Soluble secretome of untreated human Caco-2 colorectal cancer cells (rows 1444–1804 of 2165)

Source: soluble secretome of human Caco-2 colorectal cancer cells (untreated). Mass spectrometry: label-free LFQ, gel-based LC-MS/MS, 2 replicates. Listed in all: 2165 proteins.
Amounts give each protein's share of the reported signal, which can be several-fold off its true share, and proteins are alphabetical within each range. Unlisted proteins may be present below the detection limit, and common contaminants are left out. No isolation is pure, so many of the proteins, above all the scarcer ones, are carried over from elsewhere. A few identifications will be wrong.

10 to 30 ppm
gene	protein
ABI1	Abl interactor 1
ABI3BP	Target of Nesh-SH3
ACAT1	Acetyl-CoA acetyltransferase, mitochondrial
ACOT13	Acyl-coenzyme A thioesterase 13
ACP2	Lysosomal acid phosphatase
ACSL5/ACSL6	Long-chain-fatty-acid--CoA ligase 5
ACSS2	Acetyl-coenzyme A synthetase, cytoplasmic
ADI1	Acireductone dioxygenase
ADISSP	Adipose-secreted signaling protein
ADPRS	ADP-ribosylhydrolase ARH3
AFDN	Afadin
AGFG1/AGFG2	Arf-GAP domain and FG repeat-containing protein 1
AGO2	Protein argonaute-2
AGR3	Anterior gradient protein 3
AK6	Adenylate kinase isoenzyme 6
AKR7A2	Aflatoxin B1 aldehyde reductase member 2
ALPI	Intestinal-type alkaline phosphatase
AMACR	Alpha-methylacyl-CoA racemase
ANK3/ANK2/ANK1	Ankyrin-3
AP1S1	AP-1 complex subunit sigma-1A
ARFGEF1	Brefeldin A-inhibited guanine nucleotide-exchange protein 1
ARHGAP18	Rho GTPase-activating protein 18
ARID3A/ARID3C/ARID3B	AT-rich interactive domain-containing protein 3A
ARL6IP1	ADP-ribosylation factor-like protein 6-interacting protein 1
ARL8B	ADP-ribosylation factor-like protein 8B
ARPC5L	Actin-related protein 2/3 complex subunit 5-like protein
ARSA	Arylsulfatase A
ASRGL1	Isoaspartyl peptidase/L-asparaginase
ATF6	Cyclic AMP-dependent transcription factor ATF-6 alpha
ATP5F1A	ATP synthase F(1) complex subunit alpha, mitochondrial
ATP6V1E1/ATP6V1E2	V-type proton ATPase subunit E 1
BAG2	BAG family molecular chaperone regulator 2
BAG6	Large proline-rich protein BAG6
BAX	Apoptosis regulator BAX
BCAT2	Branched-chain-amino-acid aminotransferase, mitochondrial
BDH2	Dehydrogenase/reductase SDR family member 6
BMP7	Bone morphogenetic protein 7
BRCC3	Lys-63-specific deubiquitinase BRCC36
BYSL	Bystin
BZW1	eIF5-mimic protein 2
CA2	Carbonic anhydrase 2
CAB39L	Calcium-binding protein 39-like
CALD1	Caldesmon
CANX/CLGN	Calnexin
CAPG	Macrophage-capping protein
CASP6	Caspase-6
CASP7	Caspase-7
CCAR1	Cell division cycle and apoptosis regulator protein 1
CCDC6	Coiled-coil domain-containing protein 6
CCN1	CCN family member 1
CCNK	Cyclin-K
CD63	CD63 antigen
CDC73	Parafibromin
CDH3	Cadherin-3
CDK5RAP3	CDK5 regulatory subunit-associated protein 3
CES2	Cocaine esterase
CFAP20	Cilia- and flagella-associated protein 20
CHD4	Chromodomain-helicase-DNA-binding protein 4
CIAO1	Probable cytosolic iron-sulfur protein assembly protein CIAO1
CLINT1	Clathrin interactor 1
CMAS	N-acylneuraminate cytidylyltransferase
CNN3	Calponin-3
CNOT1	CCR4-NOT transcription complex subunit 1
CNOT9	CCR4-NOT transcription complex subunit 9
CNPY3	Protein canopy homolog 3
CPM	Carboxypeptidase M
CPS1	Carbamoyl-phosphate synthase [ammonia], mitochondrial
CRELD2	Protein disulfide isomerase CRELD2
CRKL	Crk-like protein
CSDE1	Cold shock domain-containing protein E1
CSK/MATK	Tyrosine-protein kinase CSK
CSNK1A1/CSNK1A1L	Casein kinase I isoform alpha
CSNK2A2	Casein kinase II subunit alpha'
CSNK2B	Casein kinase II subunit beta
CSTF3	Cleavage stimulation factor subunit 3
CTBS	Di-N-acetylchitobiase
CTNNBL1	Beta-catenin-like protein 1
CUL2	Cullin-2
CUL3	Cullin-3
CUL5	Cullin-5
CUTC	Copper homeostasis protein cutC homolog
CWF19L1	CWF19-like protein 1
CYB5A	Cytochrome b5
CZIB	CXXC motif containing zinc binding protein
DBNL	Drebrin-like protein
DCBLD2	Discoidin, CUB and LCCL domain-containing protein 2
DCTD	Deoxycytidylate deaminase
DCTN3	Dynactin subunit 3
DCTPP1	dCTP pyrophosphatase 1
DCXR	L-xylulose reductase
DDI2	Protein DDI1 homolog 2
DDX19A/DDX19B	ATP-dependent RNA helicase DDX19A
DEK	Protein DEK
DENR	Density-regulated protein
DERA	Deoxyribose-phosphate aldolase
DHRS11	Dehydrogenase/reductase SDR family member 11
DIABLO	Diablo IAP-binding mitochondrial protein
DKK3	Dickkopf-related protein 3
DLG3	Disks large homolog 3
DNAJA2	DnaJ homolog subfamily A member 2
DNAJB1	DnaJ homolog subfamily B member 1
DNAJC8	DnaJ homolog subfamily C member 8
DPP9	Dipeptidyl peptidase 9
DPY30	Protein dpy-30 homolog
DPYSL3	Dihydropyrimidinase-related protein 3
DYNC1I2	Cytoplasmic dynein 1 intermediate chain 2
ECM2	Extracellular matrix protein 2
EIF2B1	Translation initiation factor eIF2B subunit alpha
EIF3D	Eukaryotic translation initiation factor 3 subunit D
EIF3H	Eukaryotic translation initiation factor 3 subunit H
EIF3J	Eukaryotic translation initiation factor 3 subunit J
EIF5B	Eukaryotic translation initiation factor 5B
EMG1	Ribosomal RNA small subunit methyltransferase NEP1
ENAH/EVL	Protein enabled homolog
ENOPH1	Enolase-phosphatase E1
ENPP7	Ectonucleotide pyrophosphatase/phosphodiesterase family member 7
EPHA1	Ephrin type-A receptor 1
EPPK1	Epiplakin
EPS8L2	Epidermal growth factor receptor kinase substrate 8-like protein 2
ERBB2/ERBB4	Receptor tyrosine-protein kinase erbB-2
ERP27	Endoplasmic reticulum resident protein 27
ETFB	Electron transfer flavoprotein subunit beta
ETHE1	Persulfide dioxygenase ETHE1, mitochondrial
EXT2	Exostosin-2
FAHD1	Oxaloacetate tautomerase FAHD1, mitochondrial
FAM98B	Protein FAM98B
FDX1	Adrenodoxin, mitochondrial
FKBP10	Peptidyl-prolyl cis-trans isomerase FKBP10
FLII	Protein flightless-1 homolog
FLOT2	Flotillin-2
FN3K	Fructosamine-3-kinase
FOLR1	Folate receptor alpha
FTL	Ferritin light chain
FXR1	RNA-binding protein FXR1
GALK1	Galactokinase
GAS6	Growth arrest-specific protein 6
GBF1	Golgi-specific brefeldin A-resistance guanine nucleotide exchange factor 1
GCHFR	GTP cyclohydrolase 1 feedback regulatory protein
GCNT1	Beta-1,3-galactosyl-O-glycosyl-glycoprotein beta-1,6-N-acetylglucosaminyltransferase
GET3	ATPase GET3
GGT1/GGT3P/GGT2P/…	Glutathione hydrolase 1 proenzyme
GLS	Glutaminase kidney isoform, mitochondrial
GNPNAT1	Glucosamine 6-phosphate N-acetyltransferase
GOLGA4	Golgin subfamily A member 4
GORASP2	Golgi reassembly-stacking protein 2
GPRC5A	Retinoic acid-induced protein 3
GRHPR	Glyoxylate reductase/hydroxypyruvate reductase
GRWD1	Glutamate-rich WD repeat-containing protein 1
GSTK1	Glutathione S-transferase kappa 1
GTF2F2	General transcription factor IIF subunit 2
GUCY2C	Guanylyl cyclase C
HADH	Hydroxyacyl-coenzyme A dehydrogenase, mitochondrial
HAGH	Hydroxyacylglutathione hydrolase, mitochondrial
HDDC3	Guanosine-3',5'-bis(diphosphate) 3'-pyrophosphohydrolase MESH1
HDGFL2/HDGFL3	Hepatoma-derived growth factor-related protein 2
HGS	Hepatocyte growth factor-regulated tyrosine kinase substrate
HIKESHI	Protein Hikeshi
HINT2	Adenosine 5'-monophosphoramidase HINT2
HK2	Hexokinase-2
HOOK1	Protein Hook homolog 1
HPGD	15-hydroxyprostaglandin dehydrogenase [NAD(+)]
HS6ST2	Heparan-sulfate 6-O-sulfotransferase 2
HSD17B14	L-fucose dehydrogenase
HSD17B4	Peroxisomal multifunctional enzyme type 2
HSPB11	Chromosome 1 open reading frame 41, isoform CRA_b
HUWE1	E3 ubiquitin-protein ligase HUWE1
IAH1	Isoamyl acetate-hydrolyzing esterase 1 homolog
IFNL1	Interferon lambda-1
IGF2BP3	Insulin-like growth factor 2 mRNA-binding protein 3
IMPA1	Inositol monophosphatase 1
IRF6	Interferon regulatory factor 6
ITPA	Inosine triphosphate pyrophosphatase
JAG1	Protein jagged-1
JPT2	Jupiter microtubule associated homolog 2
KIRREL1	Kin of IRRE-like protein 1
KLC1	Kinesin light chain 1
KLC4/KLC3	Kinesin light chain 4
KRAS	GTPase KRas
KYNU	Kynureninase
LAMP2	Lysosome-associated membrane glycoprotein 2
LAMTOR1	Ragulator complex protein LAMTOR1
LGALSL	Galectin-related protein
LRBA	Lipopolysaccharide-responsive and beige-like anchor protein
LRP4	Low-density lipoprotein receptor-related protein 4
LRRC1	Leucine-rich repeat-containing protein 1
LRRFIP1	Leucine-rich repeat flightless-interacting protein 1
LRRN4	Leucine-rich repeat neuronal protein 4
LSM4	U6 snRNA-associated Sm-like protein LSm4
MACF1	Microtubule-actin cross-linking factor 1, isoforms 1/2/3/4/5
MARCKS	Myristoylated alanine-rich C-kinase substrate
MCMBP	Mini-chromosome maintenance complex-binding protein
MERTK	Tyrosine-protein kinase Mer
METAP1	Methionine aminopeptidase 1
MFAP2	Microfibrillar-associated protein 2
MGAT2	Alpha-1,6-mannosyl-glycoprotein 2-beta-N-acetylglucosaminyltransferase
MGAT3	Beta-1,4-mannosyl-glycoprotein 4-beta-N-acetylglucosaminyltransferase
MGAT4A	Alpha-1,3-mannosyl-glycoprotein 4-beta-N-acetylglucosaminyltransferase A
MLEC	Malectin
MMP14	Matrix metalloproteinase-14
MMP15	Matrix metalloproteinase-15
MOV10	Helicase MOV-10
MPST	3-mercaptopyruvate sulfurtransferase
MPZL2	Myelin protein zero-like protein 2
MRPL12	Large ribosomal subunit protein bL12m
MSLN	Mesothelin
MTREX	Exosome RNA helicase MTR4
MTTP	Microsomal triglyceride transfer protein large subunit
NAA15/NAA16	N-alpha-acetyltransferase 15, NatA auxiliary subunit
NADSYN1	Glutamine-dependent NAD(+) synthetase
NCBP1	Nuclear cap-binding protein subunit 1
NCKAP1/NCKAP1L	Nck-associated protein 1
NDRG3	Protein NDRG3
NECTIN3	Nectin-3
NENF	Neudesin
NHP2	H/ACA ribonucleoprotein complex subunit 2
NIT1	Deaminated glutathione amidase
NLN	Neurolysin, mitochondrial
NMI	N-myc-interactor
NOP2	28S rRNA (cytosine(4447)-C(5))-methyltransferase
NOP56	Nucleolar protein 56
NOTCH2/NOTCH2NLA	Neurogenic locus notch homolog protein 2
NRP1	Neuropilin-1
NSF	Vesicle-fusing ATPase
NT5C2	Cytosolic purine 5'-nucleotidase
NTN4	Netrin-4
NUCB2	Nucleobindin-2
NUDCD2	NudC domain-containing protein 2
NUDT15	Nucleotide triphosphate diphosphatase NUDT15
NUDT19	Acyl-coenzyme A diphosphatase NUDT19
NXT1/NXT2	NTF2-related export protein 1
PABPN1/BCL2L2/PABPN1L	Polyadenylate-binding protein 2
PAK1	Serine/threonine-protein kinase PAK 1
PAK4/PAK5	Serine/threonine-protein kinase PAK 4
PAPSS1	Bifunctional 3'-phosphoadenosine 5'-phosphosulfate synthase 1
PCSK6	Proprotein convertase subtilisin/kexin type 6
PDAP1	28 kDa heat- and acid-stable phosphoprotein
PDGFA	Platelet-derived growth factor subunit A
PDXP	Chronophin
PDZD11	PDZ domain-containing protein 11
PDZK1/PDZK1P1	Na(+)/H(+) exchange regulatory cofactor NHE-RF3
PFDN1	Prefoldin subunit 1
PGRMC1	Membrane-associated progesterone receptor component 1
PITHD1	PITH domain-containing protein 1
PITPNA	Phosphatidylinositol transfer protein alpha isoform
PKP2	Plakophilin-2
PLPBP	Pyridoxal phosphate homeostasis protein
PLXNA1	Plexin-A1
PMM2	Phosphomannomutase 2
POLR2G	DNA-directed RNA polymerase II subunit RPB7
PPBP	Platelet basic protein
PPM1B	Protein phosphatase 1B
PPP2R5D	Serine/threonine-protein phosphatase 2A 56 kDa regulatory subunit delta isoform
PPP4R2	Serine/threonine-protein phosphatase 4 regulatory subunit 2
PPP4R3A	Serine/threonine-protein phosphatase 4 regulatory subunit 3A
PPP6R3	Serine/threonine-protein phosphatase 6 regulatory subunit 3
PRKAR1A	cAMP-dependent protein kinase type I-alpha regulatory subunit
PRKAR2A/PRKAR2B	cAMP-dependent protein kinase type II-alpha regulatory subunit
PRNP	Major prion protein
PRPF8	Pre-mRNA-processing-splicing factor 8
PSMB8	Proteasome subunit beta type-8
PSMD10	26S proteasome non-ATPase regulatory subunit 10
PTBP3	Polypyrimidine tract-binding protein 3
PTP4A2	Protein tyrosine phosphatase type IVA 2
PTPRG	Receptor-type tyrosine-protein phosphatase gamma
PTPRU	Receptor-type tyrosine-protein phosphatase U
PTRHD1	Putative peptidyl-tRNA hydrolase PTRHD1
PTTG1IP	Pituitary tumor-transforming gene 1 protein-interacting protein
PURB/PURG	Transcriptional regulator protein Pur-beta
PYM1	Partner of Y14 and mago
QNG1	Queuosine 5'-phosphate N-glycosylase/hydrolase
QSOX2	Sulfhydryl oxidase 2
RAB21	Ras-related protein Rab-21
RAB22A/RAB31	Ras-related protein Rab-22A
RALA	Ras-related protein Ral-A
RALB	Ras-related protein Ral-B
RANBP3	Ran-binding protein 3
RAP2B	Ras-related protein Rap-2b
RBKS	Ribokinase
RBM39	RNA-binding protein 39
RBM4/RBM4B	RNA-binding protein 4
RCN2	Reticulocalbin-2
RECQL	ATP-dependent DNA helicase Q1
RNMT	mRNA cap guanine-N(7) methyltransferase
ROCK1	Rho-associated protein kinase 1
RP2	Protein XRP2
RPE	Ribulose-phosphate 3-epimerase
RPL19	Large ribosomal subunit protein eL19
RPL23	Large ribosomal subunit protein uL14
RPL32	Large ribosomal subunit protein eL32
RPL6	Large ribosomal subunit protein eL6
RPS10/RPS10P5	Small ribosomal subunit protein eS10
RPS19	Small ribosomal subunit protein eS19
RPS25	Small ribosomal subunit protein eS25
RPS7	Small ribosomal subunit protein eS7
S100A14	Protein S100-A14
S100A16	Protein S100-A16
SCAF11	Protein SCAF11
SDF2L1	Stromal cell-derived factor 2-like protein 1
SEC22B	Vesicle-trafficking protein SEC22b
SEMA4G	Semaphorin-4G
SEPTIN10	Septin-10
SERINC5	Serine incorporator 5
SERPINA11	Serpin A11
SF3B5	Splicing factor 3B subunit 5
SH3GL1/SH3GL2	Endophilin-A2
SHH	Sonic hedgehog protein
SHMT2	Serine hydroxymethyltransferase, mitochondrial
SHPK	Sedoheptulokinase
SLK	STE20-like serine/threonine-protein kinase
SMARCC1	SWI/SNF complex subunit SMARCC1
SMC2	Structural maintenance of chromosomes protein 2
SMC4	Structural maintenance of chromosomes protein 4
SNRNP40	U5 small nuclear ribonucleoprotein 40 kDa protein
SNX5	Sorting nexin-5
SRPX	Sushi repeat-containing protein SRPX
SRRT	Serrate RNA effector molecule homolog
STAG2	Cohesin subunit SA-2
STK24	Serine/threonine-protein kinase 24
STRN3	Striatin-3
SUCLG1	Succinate--CoA ligase [ADP/GDP-forming] subunit alpha, mitochondrial
SULF2	Extracellular sulfatase Sulf-2
SWAP70	Switch-associated protein 70
TARDBP	TAR DNA-binding protein 43
TGOLN2	Trans-Golgi network integral membrane protein 2
THRAP3	Thyroid hormone receptor-associated protein 3
TIGAR	Fructose-2,6-bisphosphatase TIGAR
TIPRL	TIP41-like protein
TK1	Thymidine kinase, cytosolic
TNFRSF12A	Tumor necrosis factor receptor superfamily member 12A
TNPO3	Transportin-3
TPD52	Tumor protein D52
TRA2B	Transformer-2 protein homolog beta
TRAP1	Heat shock protein 75 kDa, mitochondrial
TRAPPC3	Trafficking protein particle complex subunit 3
TRMT6	tRNA (adenine(58)-N(1))-methyltransferase non-catalytic subunit TRM6
TRNT1	CCA tRNA nucleotidyltransferase 1, mitochondrial
TSPAN6	Tetraspanin-6
TTC17	Tetratricopeptide repeat protein 17
TTC9C	Tetratricopeptide repeat protein 9C
TUBB2A	Tubulin beta-2A chain
UBAP2L	Ubiquitin-associated protein 2-like
UBE4A	Ubiquitin conjugation factor E4 A
UBFD1	Ubiquitin domain-containing protein UBFD1
UBL4A	Ubiquitin-like protein 4A
UCHL5	Ubiquitin carboxyl-terminal hydrolase isozyme L5
UFD1	Ubiquitin recognition factor in ER-associated degradation protein 1
UFM1	Ubiquitin-fold modifier 1
ULBP3/ULBP1	UL16-binding protein 3
UPB1	Beta-ureidopropionase
UROD	Uroporphyrinogen decarboxylase
USP9X	Ubiquitin carboxyl-terminal hydrolase 9X
VPS26B	Vacuolar protein sorting-associated protein 26B
VPS28	Vacuolar protein sorting-associated protein 28 homolog
VSNL1	Visinin-like protein 1
XPO5	Exportin-5
XPO7	Exportin-7
XYLB	Xylulose kinase
YKT6	Synaptobrevin homolog YKT6
YTHDF2	YTH domain-containing family protein 2
ZG16	Zymogen granule membrane protein 16
ZYX	Zyxin